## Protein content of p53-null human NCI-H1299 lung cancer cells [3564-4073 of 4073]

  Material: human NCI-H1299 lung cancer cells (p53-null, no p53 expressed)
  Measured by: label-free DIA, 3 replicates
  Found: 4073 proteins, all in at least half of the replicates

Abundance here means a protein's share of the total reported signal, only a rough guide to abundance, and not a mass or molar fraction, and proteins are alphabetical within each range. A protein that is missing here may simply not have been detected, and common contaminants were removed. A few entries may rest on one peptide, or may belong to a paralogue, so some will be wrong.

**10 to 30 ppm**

| gene name | protein name |
| --- | --- |
| ABCB6 | ATP-binding cassette sub-family B member 6 |
| ABCB8 | Mitochondrial potassium channel ATP-binding subunit |
| ABCC1 | Multidrug resistance-associated protein 1 |
| ACOX1 | Peroxisomal acyl-coenzyme A oxidase 1 |
| ACSL1 | Long-chain-fatty-acid--CoA ligase 1 |
| ACTR5 | Actin-related protein 5 |
| AKAP8 | A-kinase anchor protein 8 |
| AMDHD2 | N-acetylglucosamine-6-phosphate deacetylase |
| ANAPC5 | Anaphase-promoting complex subunit 5 |
| ANKRD28 | Serine/threonine-protein phosphatase 6 regulatory ankyrin repeat subunit A |
| ANKZF1 | tRNA endonuclease ANKZF1 |
| ANLN | Anillin |
| APOL2 | Apolipoprotein L2 |
| ARHGEF1 | Rho guanine nucleotide exchange factor 1 |
| ARHGEF40 | Rho guanine nucleotide exchange factor 40 |
| ARL8A/ARL8B | ADP-ribosylation factor-like protein 8A |
| ARMC9 | LisH domain-containing protein ARMC9 |
| ATAD1 | Outer mitochondrial transmembrane helix translocase |
| ATXN2 | Ataxin-2 |
| BRCC3 | Lys-63-specific deubiquitinase BRCC36 |
| C1orf52 | UPF0690 protein C1orf52 |
| CALB2 | Calretinin |
| CARD19 | Caspase recruitment domain-containing protein 19 |
| CCDC25 | Coiled-coil domain-containing protein 25 |
| CCNT1 | Cyclin-T1 |
| CDC16 | Cell division cycle protein 16 homolog |
| CNOT2 | CCR4-NOT transcription complex subunit 2 |
| CNRIP1 | CB1 cannabinoid receptor-interacting protein 1 |
| CNTNAP1 | Contactin-associated protein 1 |
| COL6A1 | Collagen alpha-1(VI) chain |
| COMMD1 | COMM domain-containing protein 1 |
| CRYBG1 | Beta/gamma crystallin domain-containing protein 1 |
| CTTNBP2NL | CTTNBP2 N-terminal-like protein |
| CWC15 | Spliceosome-associated protein CWC15 homolog |
| DAG1 | Dystroglycan 1 |
| DCAF1 | DDB1- and CUL4-associated factor 1 |
| DCP1A | mRNA-decapping enzyme 1A |
| DCP1B | mRNA-decapping enzyme 1B |
| DIMT1 | Dimethyladenosine transferase |
| DNAJB12 | DnaJ homolog subfamily B member 12 |
| DNAJB2 | DnaJ homolog subfamily B member 2 |
| DPH2 | 2-(3-amino-3-carboxypropyl)histidine synthase subunit 2 |
| DYRK1A | Dual specificity tyrosine-phosphorylation-regulated kinase 1A |
| ECSIT | Evolutionarily conserved signaling intermediate in Toll pathway, mitochondrial |
| EHBP1L1 | EH domain-binding protein 1-like protein 1 |
| ELOA | Elongin-A |
| EML3 | Echinoderm microtubule-associated protein-like 3 |
| EPB41L5 | Band 4.1-like protein 5 |
| EPM2AIP1 | EPM2A-interacting protein 1 |
| ETFDH | Electron transfer flavoprotein-ubiquinone oxidoreductase, mitochondrial |
| F8A1 | 40-kDa huntingtin-associated protein |
| FANCD2 | Fanconi anemia group D2 protein |
| FKBP15 | FK506-binding protein 15 |
| FNTB | Protein farnesyltransferase subunit beta |
| FOCAD | Focadhesin |
| FOSL1 | Fos-related antigen 1 |
| GAA | Lysosomal alpha-glucosidase |
| GCC2 | GRIP and coiled-coil domain-containing protein 2 |
| GFM2 | Ribosome-releasing factor 2, mitochondrial |
| GOLGA3 | Golgin subfamily A member 3 |
| GRIPAP1 | GRIP1-associated protein 1 |
| GRN | Progranulin |
| GSK3B | Glycogen synthase kinase-3 beta |
| GSTM2 | Glutathione S-transferase Mu 2 |
| GTF2A2 | Transcription initiation factor IIA subunit 2 |
| GTF2E1 | General transcription factor IIE subunit 1 |
| H6PD | GDH/6PGL endoplasmic bifunctional protein |
| HDAC4 | Histone deacetylase 4 |
| HEATR5B | HEAT repeat-containing protein 5B |
| HELZ2 | 3'-5' exoribonuclease HELZ2 |
| HMG20A | High mobility group protein 20A |
| HMOX1 | Heme oxygenase 1 |
| HTATSF1 | 17S U2 SnRNP complex component HTATSF1 |
| HTT | Huntingtin |
| INTS6 | Integrator complex subunit 6 |
| IRGQ | Immunity-related GTPase family Q protein |
| IRS1 | Insulin receptor substrate 1 |
| ISOC2 | Isochorismatase domain-containing protein 2 |
| JUN | Transcription factor Jun |
| JUNB | Transcription factor JunB |
| KANK2 | KN motif and ankyrin repeat domain-containing protein 2 |
| KCTD5 | BTB/POZ domain-containing protein KCTD5 |
| KHDRBS3 | KH domain-containing, RNA-binding, signal transduction-associated protein 3 |
| KIF1B | Kinesin-like protein KIF1B |
| KIFC1 | Kinesin-like protein KIFC1 |
| KNOP1 | Lysine-rich nucleolar protein 1 |
| LACTB | Serine beta-lactamase-like protein LACTB, mitochondrial |
| LEMD3 | Inner nuclear membrane protein Man1 |
| MAD1L1 | Mitotic spindle assembly checkpoint protein MAD1 |
| MANBA | Beta-mannosidase |
| MAP4K5 | Mitogen-activated protein kinase kinase kinase kinase 5 |
| MAX | Protein max |
| MBLAC2 | Acyl-coenzyme A thioesterase MBLAC2 |
| MCCC1 | Methylcrotonoyl-CoA carboxylase subunit alpha, mitochondrial |
| MED21 | Mediator of RNA polymerase II transcription subunit 21 |
| MED29 | Mediator of RNA polymerase II transcription subunit 29 |
| MFN1 | Mitofusin-1 |
| MLH1 | DNA mismatch repair protein Mlh1 |
| MMP14 | Matrix metalloproteinase-14 |
| MORF4L1 | Mortality factor 4-like protein 1 |
| MOSPD2 | Motile sperm domain-containing protein 2 |
| MPZL1 | Myelin protein zero-like protein 1 |
| MRPL10 | Large ribosomal subunit protein uL10m |
| MRPL48 | Large ribosomal subunit protein mL48 |
| MYADM | Myeloid-associated differentiation marker |
| MYH14 | Myosin-14 |
| NAA30 | N-alpha-acetyltransferase 30 |
| NCKIPSD | NCK-interacting protein with SH3 domain |
| NCOA7 | Nuclear receptor coactivator 7 |
| NDOR1 | NADPH-dependent diflavin oxidoreductase 1 |
| NDUFAF4 | NADH dehydrogenase [ubiquinone] 1 alpha subcomplex assembly factor 4 |
| NDUFAF7 | Protein arginine methyltransferase NDUFAF7, mitochondrial |
| NFAT5 | Nuclear factor of activated T-cells 5 |
| NFKB2 | Nuclear factor NF-kappa-B p100 subunit |
| NFKBIB | NF-kappa-B inhibitor beta |
| NMRAL1 | NmrA-like family domain-containing protein 1 |
| NQO2 | Ribosyldihydronicotinamide dehydrogenase [quinone] |
| NUB1 | NEDD8 ultimate buster 1 |
| NUCKS1 | Nuclear ubiquitous casein and cyclin-dependent kinase substrate 1 |
| NXN | Nucleoredoxin |
| ORMDL1 | ORM1-like protein 1 |
| OSBPL1A | Oxysterol-binding protein-related protein 1 |
| OSBPL3 | Oxysterol-binding protein-related protein 3 |
| OSBPL6 | Oxysterol-binding protein-related protein 6 |
| PANK2 | Pantothenate kinase 2, mitochondrial |
| PARS2 | Probable proline--tRNA ligase, mitochondrial |
| PCID2 | PCI domain-containing protein 2 |
| PHACTR4 | Phosphatase and actin regulator 4 |
| PHIP | PH-interacting protein |
| PHKA1 | Phosphorylase b kinase regulatory subunit alpha, skeletal muscle isoform |
| PI4K2B | Phosphatidylinositol 4-kinase type 2-beta |
| PIGT | GPI-anchor transamidase component PIGT |
| PLOD2 | Procollagen-lysine,2-oxoglutarate 5-dioxygenase 2 |
| POGLUT3 | Protein O-glucosyltransferase 3 |
| POLR1A | DNA-directed RNA polymerase I subunit RPA1 |
| PPFIA1 | Liprin-alpha-1 |
| PPP4R2 | Serine/threonine-protein phosphatase 4 regulatory subunit 2 |
| PRORP | Mitochondrial ribonuclease P catalytic subunit |
| PTBP3 | Polypyrimidine tract-binding protein 3 |
| PYCR3 | Pyrroline-5-carboxylate reductase 3 |
| RANBP6 | Ran-binding protein 6 |
| RBM26 | RNA-binding protein 26 |
| RBM3 | RNA-binding protein 3 |
| RDH13 | Retinol dehydrogenase 13 |
| RELB | Transcription factor RelB |
| REXO4 | RNA exonuclease 4 |
| RGS10 | Regulator of G-protein signaling 10 |
| RMND5A | E3 ubiquitin-protein transferase RMND5A |
| RNF214 | RING finger protein 214 |
| RPP25 | Ribonuclease P protein subunit p25 |
| RPS6KA1 | Ribosomal protein S6 kinase alpha-1 |
| RRP8 | Ribosomal RNA-processing protein 8 |
| RSF1 | Remodeling and spacing factor 1 |
| RTF2 | Replication termination factor 2 |
| SAR1B | Small COPII coat GTPase SAR1B |
| SCFD2 | Sec1 family domain-containing protein 2 |
| SEL1L | Protein sel-1 homolog 1 |
| SHKBP1 | SH3KBP1-binding protein 1 |
| SLC1A4 | Neutral amino acid transporter A |
| SLC27A4 | Long-chain fatty acid transport protein 4 |
| SLC44A1 | Choline transporter-like protein 1 |
| SLC4A7 | Sodium bicarbonate cotransporter 3 |
| SLU7 | Pre-mRNA-splicing factor SLU7 |
| SMC6 | Structural maintenance of chromosomes protein 6 |
| SMYD5 | Protein-lysine N-trimethyltransferase SMYD5 |
| SNUPN | Snurportin-1 |
| SPAG1 | Sperm-associated antigen 1 |
| SPNS1 | Protein spinster homolog 1 |
| STEAP3 | Metalloreductase STEAP3 |
| STK38 | Serine/threonine-protein kinase 38 |
| SYTL4 | Synaptotagmin-like protein 4 |
| TACC2 | Transforming acidic coiled-coil-containing protein 2 |
| TAF4 | Transcription initiation factor TFIID subunit 4 |
| TBC1D17 | TBC1 domain family member 17 |
| TCF25 | Ribosome quality control complex subunit TCF25 |
| TDRKH | Tudor and KH domain-containing protein |
| TEP1 | Telomerase protein component 1 |
| THADA | tRNA (32-2'-O)-methyltransferase regulator THADA |
| THOC7 | THO complex subunit 7 |
| TMED1 | Transmembrane emp24 domain-containing protein 1 |
| TMEM14C | Transmembrane protein 14C |
| TMEM65 | Transmembrane protein 65 |
| TRIP11 | Thyroid receptor-interacting protein 11 |
| TSC1 | Hamartin |
| TTC5 | Tetratricopeptide repeat protein 5 |
| TTK | Dual specificity protein kinase TTK |
| TUBGCP4 | Gamma-tubulin complex component 4 |
| UBE2E3/UBE2E2 | Ubiquitin-conjugating enzyme E2 E3 |
| UBL7 | Ubiquitin-like protein 7 |
| USP16 | Ubiquitin carboxyl-terminal hydrolase 16 |
| USP34 | Ubiquitin carboxyl-terminal hydrolase 34 |
| VPS33B | Vacuolar protein sorting-associated protein 33B |
| WDR6 | tRNA (34-2'-O)-methyltransferase regulator WDR6 |
| XPO4 | Exportin-4 |
| XRN1 | 5'-3' exoribonuclease 1 |
| YBEY | Endoribonuclease YbeY |
| YIPF5 | Protein YIPF5 |
| YPEL5 | Protein yippee-like 5 |
| YTHDF1 | YTH domain-containing family protein 1 |
| ZC3H4 | Zinc finger CCCH domain-containing protein 4 |
| ZFP36L2 | mRNA decay activator protein ZFP36L2 |
| ZFP91 | E3 ubiquitin-protein ligase ZFP91 |
| ZKSCAN1 | Zinc finger protein with KRAB and SCAN domains 1 |
| ZMYM3 | Zinc finger MYM-type protein 3 |
| ZNF830 | Zinc finger protein 830 |

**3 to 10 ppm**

| symbol | name |
| --- | --- |
| ABHD12 | Lysophosphatidylserine lipase ABHD12 |
| ACBD5 | Acyl-CoA-binding domain-containing protein 5 |
| ACOX3 | Peroxisomal acyl-coenzyme A oxidase 3 |
| ACSF3 | Malonate--CoA ligase ACSF3, mitochondrial |
| AFTPH | Aftiphilin |
| AGAP1 | Arf-GAP with GTPase, ANK repeat and PH domain-containing protein 1 |
| AIDA | Axin interactor, dorsalization-associated protein |
| AKAP1 | A-kinase anchor protein 1, mitochondrial |
| ALCAM | CD166 antigen |
| ANAPC2 | Anaphase-promoting complex subunit 2 |
| ANTXR1 | Anthrax toxin receptor 1 |
| AP5B1 | AP-5 complex subunit beta-1 |
| APAF1 | Apoptotic protease-activating factor 1 |
| APLP2 | Amyloid beta precursor like protein 2 |
| ARFRP1 | ADP-ribosylation factor-related protein 1 |
| ARHGAP12 | Rho GTPase-activating protein 12 |
| ARHGAP4 | Rho GTPase-activating protein 4 |
| ARHGEF18 | Rho guanine nucleotide exchange factor 18 |
| ARHGEF7 | Rho guanine nucleotide exchange factor 7 |
| ASAP1 | Arf-GAP with SH3 domain, ANK repeat and PH domain-containing protein 1 |
| ASAP2 | Arf-GAP with SH3 domain, ANK repeat and PH domain-containing protein 2 |
| ASH2L | Set1/Ash2 histone methyltransferase complex subunit ASH2 |
| ASMTL | Probable bifunctional dTTP/UTP pyrophosphatase/methyltransferase protein |
| ATP6AP2 | Renin receptor |
| BAZ1A | Bromodomain adjacent to zinc finger domain protein 1A |
| BICD2 | Protein bicaudal D homolog 2 |
| BUD23 | 18S rRNA (guanine-N(7))-methyltransferase |
| CACTIN | Splicing factor Cactin |
| CALCOCO1 | Calcium-binding and coiled-coil domain-containing protein 1 |
| CASP2 | Caspase-2 |
| CASP7 | Caspase-7 |
| CCM2 | Cerebral cavernous malformations 2 protein |
| CCNDBP1 | Cyclin-D1-binding protein 1 |
| CCNL1 | Cyclin-L1 |
| CDAN1 | Codanin-1 |
| CDC42EP4 | Cdc42 effector protein 4 |
| CDKN1B | Cyclin-dependent kinase inhibitor 1B |
| CDKN2A | Tumor suppressor ARF |
| CGN | Cingulin |
| CHD3 | Chromodomain-helicase-DNA-binding protein 3 |
| CHTF18 | Chromosome transmission fidelity protein 18 homolog |
| CLCC1 | Chloride channel CLIC-like protein 1 |
| CLN3 | Battenin |
| CMSS1 | Protein CMSS1 |
| CNOT11 | CCR4-NOT transcription complex subunit 11 |
| COMMD5 | COMM domain-containing protein 5 |
| COMMD8 | COMM domain-containing protein 8 |
| CRELD2 | Protein disulfide isomerase CRELD2 |
| CSNK1G2/CSNK1G3 | Casein kinase I isoform gamma-2 |
| CUTC | Copper homeostasis protein cutC homolog |
| CUX1 | Homeobox protein cut-like 1 |
| CYFIP2 | Cytoplasmic FMR1-interacting protein 2 |
| DAGLB | Diacylglycerol lipase-beta |
| DCAF6 | DDB1- and CUL4-associated factor 6 |
| DDB2 | DNA damage-binding protein 2 |
| DDX51 | ATP-dependent RNA helicase DDX51 |
| DDX55 | ATP-dependent RNA helicase DDX55 |
| DGLUCY | D-glutamate cyclase, mitochondrial |
| DHX40 | Probable ATP-dependent RNA helicase DHX40 |
| DIS3L2 | DIS3-like exonuclease 2 |
| DNAJC1 | DnaJ homolog subfamily C member 1 |
| DNAJC5 | DnaJ homolog subfamily C member 5 |
| DYNLT3 | Dynein light chain Tctex-type 3 |
| ECD | Protein ecdysoneless homolog |
| EED | Polycomb protein EED |
| ELP4 | Elongator complex protein 4 |
| ERCC1 | DNA excision repair protein ERCC-1 |
| ERCC4 | DNA repair endonuclease XPF |
| ESRRA | Steroid hormone receptor ERR1 |
| EYA3 | Protein phosphatase EYA3 |
| EZH2 | Histone-lysine N-methyltransferase EZH2 |
| FAM169A | Soluble lamin-associated protein of 75 kDa |
| FANCI | Fanconi anemia group I protein |
| FBXO6 | F-box only protein 6 |
| FCGRT | IgG receptor FcRn large subunit p51 |
| FKBP14 | Peptidyl-prolyl cis-trans isomerase FKBP14 |
| FMNL3 | Formin-like protein 3 |
| FN3K | Fructosamine-3-kinase |
| FYTTD1 | UAP56-interacting factor |
| GGA1 | ADP-ribosylation factor-binding protein GGA1 |
| GGT7 | Glutathione hydrolase 7 |
| GIT2 | ARF GTPase-activating protein GIT2 |
| GMEB2 | Glucocorticoid modulatory element-binding protein 2 |
| GOLGA4 | Golgin subfamily A member 4 |
| GPATCH8 | G patch domain-containing protein 8 |
| GPT2 | Alanine aminotransferase 2 |
| GTF2E2 | Transcription initiation factor IIE subunit beta |
| GTF2H4 | General transcription factor IIH subunit 4 |
| GTF3C2 | General transcription factor 3C polypeptide 2 |
| GUSB | Beta-glucuronidase |
| HDAC6 | Protein deacetylase HDAC6 |
| HEATR3 | HEAT repeat-containing protein 3 |
| HERC2 | E3 ubiquitin-protein ligase HERC2 |
| HMGN1 | Non-histone chromosomal protein HMG-14 |
| HMMR | Hyaluronan mediated motility receptor |
| IAH1 | Isoamyl acetate-hydrolyzing esterase 1 homolog |
| ICAM5 | Intercellular adhesion molecule 5 |
| INPP5K | Inositol polyphosphate 5-phosphatase K |
| IPO13 | Importin-13 |
| IQGAP3 | Ras GTPase-activating-like protein IQGAP3 |
| IRF3 | Interferon regulatory factor 3 |
| ISCA1 | Iron-sulfur cluster assembly 1 homolog, mitochondrial |
| ITGA4 | Integrin alpha-4 |
| ITGB5 | Integrin beta-5 |
| ITSN2 | Intersectin-2 |
| KDELR2 | ER lumen protein-retaining receptor 2 |
| KDM5C/KDM5D | Lysine-specific demethylase 5C |
| KIAA1671 | Uncharacterized protein KIAA1671 |
| KIAA2013 | Uncharacterized protein KIAA2013 |
| KIF15 | Kinesin-like protein KIF15 |
| KIFAP3 | Kinesin-associated protein 3 |
| KIN | DNA/RNA-binding protein KIN17 |
| LIG1 | DNA ligase 1 |
| LMF2 | Lipase maturation factor 2 |
| LMO7 | LIM domain only protein 7 |
| LPCAT2 | Lysophosphatidylcholine acyltransferase 2 |
| LRRC1 | Leucine-rich repeat-containing protein 1 |
| LRRC20 | Leucine-rich repeat-containing protein 20 |
| LRRC58 | Leucine-rich repeat-containing protein 58 |
| MAN1B1 | Endoplasmic reticulum mannosyl-oligosaccharide 1,2-alpha-mannosidase |
| MARK3 | MAP/microtubule affinity-regulating kinase 3 |
| MARS2 | Methionine--tRNA ligase, mitochondrial |
| MAZ | Myc-associated zinc finger protein |
| MB21D2 | Nucleotidyltransferase MB21D2 |
| MBOAT2 | Membrane-bound glycerophospholipid O-acyltransferase 2 |
| MECP2 | Methyl-CpG-binding protein 2 |
| MED14 | Mediator of RNA polymerase II transcription subunit 14 |
| MED24 | Mediator of RNA polymerase II transcription subunit 24 |
| MET | Hepatocyte growth factor receptor |
| MFGE8 | Lactadherin |
| MIA3 | Transport and Golgi organization protein 1 homolog |
| MICALL1 | MICAL-like protein 1 |
| MICU1 | Calcium uptake protein 1, mitochondrial |
| MIOS | GATOR2 complex protein MIOS |
| MMAB | Corrinoid adenosyltransferase MMAB |
| MMS22L | Protein MMS22-like |
| MOCS2 | Molybdopterin synthase catalytic subunit |
| MRPL14 | Large ribosomal subunit protein uL14m |
| MSH3 | DNA mismatch repair protein Msh3 |
| MT-ND4 | NADH-ubiquinone oxidoreductase chain 4 |
| MYL9 | Myosin regulatory light polypeptide 9 |
| MYO18A | Unconventional myosin-XVIIIa |
| NAGA | Alpha-N-acetylgalactosaminidase |
| NDC1 | Nucleoporin NDC1 |
| NF1 | Neurofibromin |
| NHEJ1 | Non-homologous end-joining factor 1 |
| NIPBL | Nipped-B-like protein |
| NOM1 | Nucleolar MIF4G domain-containing protein 1 |
| NOP9 | Nucleolar protein 9 |
| NSMCE3 | Non-structural maintenance of chromosomes element 3 homolog |
| NT5C2 | Cytosolic purine 5'-nucleotidase |
| NT5DC2 | 5'-nucleotidase domain-containing protein 2 |
| NTSR1 | Neurotensin receptor type 1 |
| OBSL1 | Obscurin-like protein 1 |
| OPTN | Optineurin |
| OTUD4 | OTU domain-containing protein 4 |
| OXSM | 3-oxoacyl-[acyl-carrier-protein] synthase, mitochondrial |
| PAK1IP1 | p21-activated protein kinase-interacting protein 1 |
| PARP16 | Protein mono-ADP-ribosyltransferase PARP16 |
| PARVB | Beta-parvin |
| PASK | PAS domain-containing serine/threonine-protein kinase |
| PCCA | Propionyl-CoA carboxylase alpha chain, mitochondrial |
| PCIF1 | mRNA (2'-O-methyladenosine-N(6)-)-methyltransferase |
| PCLAF | PCNA-associated factor |
| PHF3 | PHD finger protein 3 |
| PIAS1 | E3 SUMO-protein ligase PIAS1 |
| PIK3R2 | Phosphatidylinositol 3-kinase regulatory subunit beta |
| POGLUT1 | Protein O-glucosyltransferase 1 |
| POGLUT2 | Protein O-glucosyltransferase 2 |
| POLG2 | DNA polymerase subunit gamma-2 |
| POLR1B | DNA-directed RNA polymerase I subunit RPA2 |
| POLR2D | DNA-directed RNA polymerase II subunit RPB4 |
| POLR3A | DNA-directed RNA polymerase III subunit RPC1 |
| POLRMT | DNA-directed RNA polymerase, mitochondrial |
| POM121C | Nuclear envelope pore membrane protein POM 121C |
| PPP2R1B | Serine/threonine-protein phosphatase 2A 65 kDa regulatory subunit A beta isoform |
| PSMG2 | Proteasome assembly chaperone 2 |
| PTGR1 | Prostaglandin reductase 1 |
| PTP4A2 | Protein tyrosine phosphatase type IVA 2 |
| PTPMT1 | Phosphatidylglycerophosphatase and protein-tyrosine phosphatase 1 |
| PTPN9 | Tyrosine-protein phosphatase non-receptor type 9 |
| PTPRK | Receptor-type tyrosine-protein phosphatase kappa |
| PXK | PX domain-containing protein kinase-like protein |
| QRSL1 | Glutamyl-tRNA(Gln) amidotransferase subunit A, mitochondrial |
| RAB11FIP5 | Rab11 family-interacting protein 5 |
| RAB12 | Ras-related protein Rab-12 |
| RAB34 | Ras-related protein Rab-34 |
| RAD9A | Cell cycle checkpoint control protein RAD9A |
| RAI1 | Retinoic acid-induced protein 1 |
| RALGAPB | Ral GTPase-activating protein subunit beta |
| RB1CC1 | RB1-inducible coiled-coil protein 1 |
| RBM45 | RNA-binding protein 45 |
| RELCH | RAB11-binding protein RELCH |
| RFK | Riboflavin kinase |
| RFX1 | MHC class II regulatory factor RFX1 |
| RIOK2 | Serine/threonine-protein kinase RIO2 |
| ROCK1 | Rho-associated protein kinase 1 |
| RPUSD2 | Pseudouridylate synthase RPUSD2 |
| RTTN | Rotatin |
| RUFY1 | RUN and FYVE domain-containing protein 1 |
| S100A16 | Protein S100-A16 |
| SARS2 | Serine--tRNA ligase, mitochondrial |
| SEPTIN3 | Neuronal-specific septin-3 |
| SEZ6L2 | Seizure 6-like protein 2 |
| SHB | SH2 domain-containing adapter protein B |
| SIL1 | Nucleotide exchange factor SIL1 |
| SLC12A9 | Solute carrier family 12 member 9 |
| SLC25A40 | Mitochondrial glutathione transporter SLC25A40 |
| SLC35F2 | Solute carrier family 35 member F2 |
| SLFN5 | Schlafen family member 5 |
| SMARCAD1 | SWI/SNF-related matrix-associated actin-dependent regulator of chromatin subfamily A containing DEAD/H box 1 |
| SMG1 | Serine/threonine-protein kinase SMG1 |
| SNX16 | Sorting nexin-16 |
| SPAG5 | Sperm-associated antigen 5 |
| SPIRE1 | Protein spire homolog 1 |
| SQLE | Squalene monooxygenase |
| STAG1 | Cohesin subunit SA-1 |
| STAG2 | Cohesin subunit SA-2 |
| STAG3 | Cohesin subunit SA-3 |
| STC1 | Stanniocalcin-1 |
| STIM1 | Stromal interaction molecule 1 |
| STX18 | Syntaxin-18 |
| SUN2 | SUN domain-containing protein 2 |
| SYCE1 | Synaptonemal complex central element protein 1 |
| SYNE2 | Nesprin-2 |
| SYNPO | Synaptopodin |
| TBC1D10B | TBC1 domain family member 10B |
| TCEAL3 | Transcription elongation factor A protein-like 3 |
| TGFB1I1 | Transforming growth factor beta-1-induced transcript 1 protein |
| TGOLN2 | Trans-Golgi network integral membrane protein 2 |
| THOC5 | THO complex subunit 5 |
| TIMP1 | Metalloproteinase inhibitor 1 |
| TJAP1 | Tight junction-associated protein 1 |
| TLK1 | Serine/threonine-protein kinase tousled-like 1 |
| TLK2 | Serine/threonine-protein kinase tousled-like 2 |
| TLN2 | Talin-2 |
| TMCC3 | Transmembrane and coiled-coil domain protein 3 |
| TMEM38B | Trimeric intracellular cation channel type B |
| TNFRSF10B | Tumor necrosis factor receptor superfamily member 10B |
| TNS3 | Tensin-3 |
| TOMM7 | Mitochondrial import receptor subunit TOM7 homolog |
| TPPP | Tubulin polymerization-promoting protein |
| TRAPPC6B | Trafficking protein particle complex subunit 6B |
| TRAPPC8 | Trafficking protein particle complex subunit 8 |
| TRIM33 | E3 ubiquitin-protein ligase TRIM33 |
| TRIO | Triple functional domain protein |
| TTC33 | Tetratricopeptide repeat protein 33 |
| TTF2 | Transcription termination factor 2 |
| TUT1 | Speckle targeted PIP5K1A-regulated poly(A) polymerase |
| TYSND1 | Peroxisomal leader peptide-processing protease |
| UACA | Uveal autoantigen with coiled-coil domains and ankyrin repeats |
| UBAC1 | Ubiquitin-associated domain-containing protein 1 |
| UBE3A | Ubiquitin-protein ligase E3A |
| UPP1 | Uridine phosphorylase 1 |
| URB1 | Nucleolar pre-ribosomal-associated protein 1 |
| URB2 | Unhealthy ribosome biogenesis protein 2 homolog |
| USP12 | Ubiquitin carboxyl-terminal hydrolase 12 |
| USP13 | Ubiquitin carboxyl-terminal hydrolase 13 |
| VPS13C | Intermembrane lipid transfer protein VPS13C |
| VPS26C | Vacuolar protein sorting-associated protein 26C |
| VPS35L | VPS35 endosomal protein-sorting factor-like |
| VPS37A | Vacuolar protein sorting-associated protein 37A |
| WDR47 | WD repeat-containing protein 47 |
| WWTR1 | WW domain-containing transcription regulator protein 1 |
| XPO6 | Exportin-6 |
| XRCC3 | DNA repair protein XRCC3 |
| XRCC4 | DNA repair protein XRCC4 |
| YTHDC2 | 3'-5' RNA helicase YTHDC2 |
| ZBTB21 | Zinc finger and BTB domain-containing protein 21 |
| ZNF217 | Zinc finger protein 217 |
| ZNF384 | Zinc finger protein 384 |
| ZNF512B | Zinc finger protein 512B |

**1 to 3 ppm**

| symbol | name |
| --- | --- |
| ATP2B1 | Plasma membrane calcium-transporting ATPase 1 |
| BCAP29 | B-cell receptor-associated protein 29 |
| CAMK1D | Calcium/calmodulin-dependent protein kinase type 1D |
| CCDC9 | Coiled-coil domain-containing protein 9 |
| CCND1 | G1/S-specific cyclin-D1 |
| CDK5RAP2 | CDK5 regulatory subunit-associated protein 2 |
| CEP97 | Centrosomal protein of 97 kDa |
| COL13A1 | Collagen alpha-1(XIII) chain |
| DOP1B | Protein DOP1B |
| FAM210A | Protein FAM210A |
| FBXO44 | F-box only protein 44 |
| FITM2 | Acyl-coenzyme A diphosphatase FITM2 |
| FKBP7 | Peptidyl-prolyl cis-trans isomerase FKBP7 |
| GARRE1 | Granule associated Rac and RHOG effector protein 1 |
| HEATR5A | HEAT repeat-containing protein 5A |
| ICE2 | Little elongation complex subunit 2 |
| LOXL2 | Lysyl oxidase homolog 2 |
| LRP1 | Prolow-density lipoprotein receptor-related protein 1 |
| MYO10 | Unconventional myosin-X |
| NOMO1 | BOS complex subunit NOMO1 |
| PIK3C2A | Phosphatidylinositol 4-phosphate 3-kinase C2 domain-containing subunit alpha |
| RALBP1 | RalA-binding protein 1 |
| RB1 | Retinoblastoma-associated protein |
| REPIN1 | DNA-binding protein REPIN1 |
| SBF1 | Myotubularin-related protein 5 |
| SP1 | Transcription factor Sp1 |
| TRMT10A | tRNA methyltransferase 10 homolog A |
| ZFAND1 | AN1-type zinc finger protein 1 |
| ZFYVE28 | Lateral signaling target protein 2 homolog |

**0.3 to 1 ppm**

| symbol | description |
| --- | --- |
| AGRN | Agrin |
| PLAU | Urokinase-type plasminogen activator |
| RBPMS | RNA-binding protein with multiple splicing |
| TMEM161A | Transmembrane protein 161A |